Title: AQP1 (Aquaporin-1), Gallus gallus

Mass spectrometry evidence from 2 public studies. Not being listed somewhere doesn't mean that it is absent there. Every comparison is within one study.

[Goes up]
day 15 vs day 1 of chondrogenic culture, in chondrogenic micromass cultures from chicken embryonic limb bud chondroprogenitor cells: quantified only in Day 15 (n=3)
day 6 vs day 1 of chondrogenic culture, in chondrogenic micromass cultures from chicken embryonic limb bud chondroprogenitor cells: quantified only in Day 6 (n=3)

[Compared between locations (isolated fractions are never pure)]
migrasomes (collagen) vs cell body, in Gallus gallus embryo cells: 4.9-fold higher (n=3)
migrasomes (trypsin) vs cell body, in Gallus gallus embryo cells: 3.9-fold higher (n=2)